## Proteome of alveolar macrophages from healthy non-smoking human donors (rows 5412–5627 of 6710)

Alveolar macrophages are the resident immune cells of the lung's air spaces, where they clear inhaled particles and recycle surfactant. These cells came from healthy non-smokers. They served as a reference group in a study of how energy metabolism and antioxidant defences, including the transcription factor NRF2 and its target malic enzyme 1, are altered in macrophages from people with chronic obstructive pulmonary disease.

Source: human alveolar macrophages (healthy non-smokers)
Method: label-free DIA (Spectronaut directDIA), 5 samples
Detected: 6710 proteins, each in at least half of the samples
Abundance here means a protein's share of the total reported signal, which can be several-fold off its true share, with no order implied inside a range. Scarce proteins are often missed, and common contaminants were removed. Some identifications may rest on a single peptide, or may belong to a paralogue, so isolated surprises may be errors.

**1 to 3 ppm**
ACAD11; ACTR5; ACY1; ADGRE2; AIDA; ANAPC5; ANGEL2; AP4B1; APAF1; ARHGAP26; ASF1A; ATP11C; B3GNT2; BCAT1; BRAT1; BTN2A1; C1orf87; C6orf136; C8G.
CALHM2; CCDC134; CCDC25; CD55; CDK12; CNOT11; COL10A1; COL14A1; COL4A5; CR1L; CTTNBP2NL; DHPS; DMAC2; DNAJC16; EIF2AK4; F9; FLCN; FOXK1; GDPD1.
GFOD1; GGT1; GOLPH3L; HIKESHI; HIRA; HLA-DOA; HMBS; HMG20A; IFIH1; IFT80; IGFLR1; IGHV5-10-1; JAK1; L3HYPDH; LACC1; LEO1; LSM14B; LTB4R; LYRM1.
MACO1; MAL2; MAU2; MED1; MED15; MED4; MEPCE; MFSD11; MGAT3; MKI67; MOB3B; MTG1; NCKAP1; NEMP1; NFAM1; NFKBIB; NISCH; NPM3; NTMT1.
PAK1; PDCD1LG2; PDLIM4; PHC2; PIK3CA; PIKFYVE; PITPNM1; POMGNT1; PPHLN1; PPP1R14B; PRG3; PSME3IP1; QSOX2; RALGAPA1; RAPGEF2; RBM19; RBP7; RHOQ; RIMOC1.
RIN1; RNASE1; RSPH3; RUBCN; S1PR4; SCOC; SEL1L3; SETD7; SFT2D3; SHBG; SLC29A1; SRGAP1; STIM2; SYF2; SYP; TAF9/TAF9B; TBC1D24; TCF7L2; TEFM.
TMEM94; TPM2; TRIM5; TRMT5; TRMT61B; TSPAN1; UBE2R2; ZC3H13; ZDHHC5; ZFAND1; ZNG1F/ZNG1C/ZNG1E/….

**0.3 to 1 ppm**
AAMP; ABCC4; ABHD17B; BSDC1; CA13; CCL24; CCNH; CD38; CD99L2; CDK4; CEACAM8; COL18A1; COQ8B; COX18; CYP27B1; DAG1; DCAF13; DDHD2; DENND3; DENND4A; DHRS11; DNAJB13; DNMT3A; DOLK.
EBAG9; ELP6; ERCC5; FCGR2B; FEZ2; GAS7; GGPS1; H2BC11/H2BC21; HMGCR; HSF1; HSP90AA4P; IFNGR1; IFT20; IPO11; KCNK6; LDAF1; LDLR; LLPH; MAEA; MAP3K11; MAP4K2; MAPK7; METTL26; MGRN1.
MMTAG2; NIPA1; NKAP; NKIRAS2; NMRAL1; NOL10; NOP53; NSUN4; ODAD3; PHRF1; PNPLA2; POF1B; POLR3C; POP4; PPARG; PRG4; RAB6C; RBM34; RNF167; RNFT1; RPGRIP1L; RPS19BP1; RSF1; RTF2.
SCYL3; SGTB; SLC25A52/SLC25A51; SLC35C1; SLC39A10; SMARCAL1; SMG8; SNUPN; SNX11; TARBP1; TBCC; TM2D3; TMEM69; TRMT11; TTL; TWSG1; VPS54; WAC; ZC3H11A.